Title: Proteome of gut-free adult honey bee (Apis mellifera) bodies under control temperature without pollen, day 7 (rows 1–277 of 1663)

Adult honey bees were kept in cages at a control temperature on a diet without pollen. After seven days their guts were removed, and the rest of each body was pooled with others from the same cage and analysed. The material is dominated by the thorax, which holds the large indirect flight muscles.

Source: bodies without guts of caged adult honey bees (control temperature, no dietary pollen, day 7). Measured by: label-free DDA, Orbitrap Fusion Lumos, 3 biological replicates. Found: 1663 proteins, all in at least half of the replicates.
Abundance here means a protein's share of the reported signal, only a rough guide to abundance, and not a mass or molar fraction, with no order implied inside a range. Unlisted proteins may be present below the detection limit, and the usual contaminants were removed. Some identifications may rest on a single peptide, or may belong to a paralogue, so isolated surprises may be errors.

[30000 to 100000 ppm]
symbol,protein_name
408950,Malate dehydrogenase
410122,Glyceraldehyde-3-phosphate dehydrogenase
551766,ATP synthase subunit beta

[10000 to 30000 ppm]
gene,name
406122,Actin related protein 1
408446,"Aconitate hydratase, mitochondrial"
409114,ATP synthase subunit alpha
410059,Citrate synthase
411576,Phosphoglycerate kinase
550932,arginine kinase
551039,Dihydrolipoyl dehydrogenase
551176,"Actin, clone 205"
Ant,ADP/ATP translocase
cytC,Cytochrome c
LOC102656448,Glycerol-3-phosphate dehydrogenase
LOC408286,"2-oxoglutarate dehydrogenase, mitochondrial"
LOC408961,Apolipophorins
LOC409787,Paramyosin
LOC409843,"Myosin heavy chain, muscle isoform X21"
LOC550785,Fructose-bisphosphate aldolase
LOC552007,Pyruvate kinase
LOC552678,Enolase

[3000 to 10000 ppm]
gene_name,description
408414,Tropomyosin-1
408516,Protein D2 isoform X3
408605,Heat shock protein cognate 5
408782,Tubulin beta chain
408830,Obscurin isoform X3
409236,Oligomycin sensitivity conferral protein
409267,"Alpha-1,4 glucan phosphorylase"
409292,Isocitrate dehydrogenase
409384,Heat shock protein 60A
409398,Superoxide dismutase
410082,Superoxide dismutase
410371,Calcium-transporting ATPase
410620,Heat shock 70 kDa protein cognate 4
412876,Pyruvate carboxylase
412886,Tubulin alpha chain
413204,Tropomyosin-2
413884,Ubiquitin-ribosomal protein eS31 fusion protein
544670,Elongation factor 1-alpha
550827,Tubulin alpha chain
551154,Glucose-6-phosphate isomerase
551291,Spectrin alpha chain isoform X1
551631,Dihydrolipoamide acetyltransferase component of pyruvate dehydrogenase complex
551935,OBP21
552637,"Actin, clone 403-like"
552699,ATP synthase subunit gamma
724777,Cuticular protein 14 precursor
724779,Protein artichoke
B2XRX7,Elongation factor 1 alpha
Hsc70-4,Heat shock 70 kDa protein cognate 4
LOC100576646,Acetyltransferase component of pyruvate dehydrogenase complex
LOC102655329,14-3-3 protein zeta
LOC113218867,"Paramyosin, short form-like"
LOC408583,Tropomyosin isoform X4
LOC408972,Transgelin
LOC409155,"Dihydrolipoyllysine-residue succinyltransferase component of 2-oxoglutarate dehydrogenase complex, mitochondrial"
LOC409697,Filamin-like isoform X1
LOC409821,non-specific serine/threonine protein kinase
LOC409861,Nucleoside diphosphate kinase
LOC409881,Myosin regulatory light chain 2
LOC410058,Myosin light chain alkali
LOC410557,"ATP synthase subunit d, mitochondrial"
LOC410635,Fumarylacetoacetate hydrolase domain-containing protein 2A isoform X1
LOC412055,Tripeptidyl-peptidase 2
LOC412353,Polyubiquitin isoform X1
LOC551005,Phosphotransferase
LOC551259,Titin
LOC551904,Glycerol-3-phosphate dehydrogenase
LOC551958,Succinate--CoA ligase
LOC552283,glutathione transferase
LOC724321,fumarate hydratase
LOC725782,"Alpha-actinin, sarcomeric"
MELT,Melittin
P19039,Elongation factor 1-alpha
PDHB,Pyruvate dehydrogenase E1 component subunit beta
PGAM2,Phosphoglycerate mutase
Tpi,Triosephosphate isomerase
TpnT,Troponin T isoform 4

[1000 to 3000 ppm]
gene_name,name
102654955,ATP synthase subunit b
406154,Profilin
406155,Phenoloxidase subunit A3
408291,"3-ketoacyl-CoA thiolase, mitochondrial"
408328,Elongation factor Tu
408706,97 kDa heat shock protein isoform X2
408928,Heat shock protein 83
408951,14-3-3 protein epsilon
409167,Translation elongation factor 2 isoform X1
409253,glutamate dehydrogenase
409377,vesicle-fusing ATPase
410066,glutamine synthetase
410396,Isocitrate dehydrogenase
410815,Troponin I
410994,Tubulin beta chain
411285,Muscle LIM protein Mlp84B isoform X1
411659,Troponin C type I isoform X3
411897,"phosphoglucomutase (alpha-D-glucose-1,6-bisphosphate-dependent)"
412163,Aldose reductase
412495,Actin-interacting protein 1
413762,"Complement component 1 Q subcomponent-binding protein, mitochondrial"
550804,transketolase
551103,Pyruvate dehydrogenase E1 component subunit alpha
551107,Large ribosomal subunit protein uL6
551968,Aldose reductase
551975,1-Cys peroxiredoxin
552531,"10 kDa heat shock protein, mitochondrial"
552671,"Cytochrome b-c1 complex subunit 2, mitochondrial"
552682,"ATP synthase F(1) complex subunit delta, mitochondrial"
552809,Cytochrome c oxidase subunit NDUFA4
677677,OBP18
725718,Cofilin/actin-depolymerizing factor homolog
726120,"ATP synthase-coupling factor 6, mitochondrial"
A0A7D5HR60,Malate dehydrogenase
Hsc70-3,Endoplasmic reticulum chaperone BIP
LOC408875,Alpha-crystallin B chain isoform X1
LOC409060,Golgin subfamily A member 6-like protein 22
LOC409090,Regulatory protein zeste
LOC409180,Uncharacterized protein LOC409180 isoform X1
LOC409533,Annexin
LOC409805,Uncharacterized protein LOC409805 isoform X1
LOC409954,thioredoxin-dependent peroxiredoxin
LOC410022,Mitochondrial-processing peptidase subunit beta
LOC410167,Uncharacterized protein LOC410167
LOC410204,Titin isoform X7
LOC410211,Four and a half LIM domains protein 2 isoform X12
LOC410559,Tubulin beta chain
LOC411014,Malate dehydrogenase
LOC411488,Glycogen debranching enzyme
LOC411700,Heat shock protein 83
LOC413867,Transaldolase
LOC551276,Isocitrate dehydrogenase
LOC551356,Uncharacterized protein LOC551356 isoform X1
LOC551435,Protein disulfide-isomerase
LOC551882,Protein dj-1beta
LOC552071,"Pentatricopeptide repeat-containing protein 2, mitochondrial"
LOC552109,Cytosol aminopeptidase
LOC552128,Isocitrate dehydrogenase
LOC724291,Tubulin alpha chain
LOC724724,ATP-dependent 6-phosphofructokinase
LOC725131,Microtubule-associated protein futsch
LOC726222,ATP synthase subunit g
LOC727622,Aspartate aminotransferase
PiC,"Phosphate carrier protein, mitochondrial"
Q3LBA5,Uncharacterized protein
TpnI,Troponin I
Tpx-3,thioredoxin-dependent peroxiredoxin
Trxr-1,thioredoxin-disulfide reductase
Tsf1,Transferrin
Vg,Vitellogenin

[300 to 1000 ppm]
symbol,description
100576467,Sex-regulated protein janus-A
100578006,Inorganic pyrophosphatase
102654426,Large ribosomal subunit protein eL18
102656074,Reticulon-like protein
107964351,Large ribosomal subunit protein uL30
406126,40S ribosomal protein S8
408412,Prohibitin
408421,Uncharacterized protein LOC408421
408532,Calponin
408548,MICOS complex subunit MIC60
408608,Uncharacterized protein LOC408608
408689,"Fatty acid-binding protein, muscle"
408969,N-acyl-aliphatic-L-amino acid amidohydrolase
408986,Proteasome subunit alpha type
409157,Succinyl-CoA:3-ketoacid-coenzyme A transferase
409165,Calreticulin
409196,alanine transaminase
409202,Small ribosomal subunit protein uS4
409207,Synaptic vesicle membrane protein VAT-1 homolog-like isoform X1
409296,T-complex protein 1 subunit gamma
409326,Small ribosomal subunit protein uS5
409450,Small ribosomal subunit protein RACK1
409451,Thioredoxin
409459,"Lon protease homolog, mitochondrial"
409682,Malic enzyme
409773,S-(hydroxymethyl)glutathione dehydrogenase
409801,Carboxylic ester hydrolase
409890,Peptidyl-prolyl cis-trans isomerase
409930,"ATP synthase subunit f, mitochondrial"
410071,Glycerol-3-phosphate phosphatase
410120,"Thioredoxin, mitochondrial"
410308,Electron transfer flavoprotein subunit beta
410690,Haloacid dehalogenase-like hydrolase domain-containing 5
410769,Aminopeptidase
411272,Acyl-CoA-binding protein
411520,Proteasome subunit beta
411744,Spectrin beta chain
412069,UTP--glucose-1-phosphate uridylyltransferase
412150,Heat shock protein 83
412393,Cytosolic non-specific dipeptidase
412396,Cytochrome c oxidase subunit 4
412675,Aspartate aminotransferase
412681,Dipeptidyl peptidase 9
413340,"NADH dehydrogenase [ubiquinone] 1 alpha subcomplex subunit 10, mitochondrial"
413478,Spermine oxidase
550651,40S ribosomal protein S4
550687,"Aldehyde dehydrogenase, mitochondrial"
551093,H(+)-transporting two-sector ATPase
551325,Voltage-dependent anion-selective channel
551330,40S ribosomal protein S3
551710,Electron transfer flavoprotein subunit alpha
551721,Vacuolar proton pump subunit B
551859,Calmodulin
552517,60S ribosomal protein L13
552654,Proteasome subunit alpha type
552766,Tubulin alpha chain
724633,Histone H2B
724901,Bleomycin hydrolase
725230,Histone H4
725274,3-hydroxyacyl-CoA dehydrogenase type-2
725364,Flightin
725647,40S ribosomal protein S6
725932,Cuticular protein analogous to peritrophins 3-C precursor
726121,Golgin subfamily A member 6-like protein 22 isoform X2
726270,40S ribosomal protein S19
726439,Small ribosomal subunit protein uS9
726445,Glycerol-3-phosphate dehydrogenase
726480,Large ribosomal subunit protein mL54
A0A1B1JID1,Superoxide dismutase
A4,Apolipophorin-III-like protein
Fabp,"Fatty acid-binding protein, muscle"
Gtpx1,Glutathione peroxidase
hbg1,alpha-glucosidase
hbg2,alpha-glucosidase
Hex70a,Hexamerin 70a
LOC100576703,Sarcalumenin isoform X1
LOC100577145,"Sulfide:quinone oxidoreductase, mitochondrial"
LOC102654169,Acyl carrier protein
LOC102654653,dihydropyrimidinase
LOC102656183,Histidine triad nucleotide-binding protein 1
LOC102656354,Uncharacterized protein LOC102656354
LOC107963996,Leucine-rich repeat-containing protein 70
LOC113218812,Uncharacterized protein LOC113218812 isoform X1
LOC408526,60S ribosomal protein L4
LOC408559,Retinal dehydrogenase 1
LOC408779,Microtubule-actin cross-linking factor 1 isoform X17
LOC408797,nidogen-2
LOC408867,"Alpha,alpha-trehalose-phosphate synthase"
LOC408871,Sorbitol dehydrogenase
LOC408955,(S)-3-amino-2-methylpropionate transaminase
LOC409051,Microtubule-associated protein futsch isoform X1
LOC409171,Carboxylic ester hydrolase
LOC409290,Large ribosomal subunit protein eL14
LOC409425,protein-glutamine gamma-glutamyltransferase
LOC409911,Protein disulfide-isomerase
LOC410087,Uncharacterized protein LOC410087
LOC410095,Proteasome subunit alpha type
LOC411083,Sodium/potassium-transporting ATPase subunit alpha
LOC411183,"Cytochrome b-c1 complex subunit Rieske, mitochondrial"
LOC411662,"Enoyl-[acyl-carrier-protein] reductase, mitochondrial"
LOC411813,Malic enzyme
LOC411896,Prolyl endopeptidase
LOC412487,Annexin
LOC412663,Laminin subunit alpha
LOC412799,Moesin/ezrin/radixin homolog 1
LOC413222,Lamin-C isoform X1
LOC413324,Chitinase-like protein Idgf4 isoform X2
LOC413372,glutamate synthase (NADH)
LOC413936,Uncharacterized protein LOC413936 isoform X1
LOC550667,"Succinate dehydrogenase [ubiquinone] flavoprotein subunit, mitochondrial"
LOC551169,"Succinate dehydrogenase [ubiquinone] iron-sulfur subunit, mitochondrial"
LOC551395,"Acetyl-CoA acetyltransferase, cytosolic"
LOC551403,Succinate--CoA ligase
LOC551465,"Homogentisate 1,2-dioxygenase"
LOC551927,Alcohol dehydrogenase
LOC552018,tRNA (guanine(26)-N(2))-dimethyltransferase
LOC552082,Vinculin
LOC552421,glycogenin glucosyltransferase
LOC552726,Small ribosomal subunit protein uS13
LOC724808,Lactoylglutathione lyase
LOC724811,Kynurenine--oxoglutarate transaminase 3-like
LOC724865,ABC transporter G family member 20
LOC725980,"28S ribosomal protein S36, mitochondrial"
Mrjp1,Major royal jelly protein 1
Ndufs1,"NADH-ubiquinone oxidoreductase 75 kDa subunit, mitochondrial"
pla2,Phospholipase A2
Q17058,Alpha-glucosidase
Q1W634,OBP20
TpnCIIa,Troponin C type IIa isoform X1

The most abundant proteins are glycolytic enzymes such as glyceraldehyde-3-phosphate dehydrogenase, aldolase and enolase, along with ATP synthase subunits and TCA-cycle enzymes. Sarcomeric proteins including myosin heavy chain, paramyosin, titin and tropomyosin are also abundant, which fits the energy-hungry insect flight muscle. Melittin, the main peptide of bee venom, comes from the venom gland that remains in the body.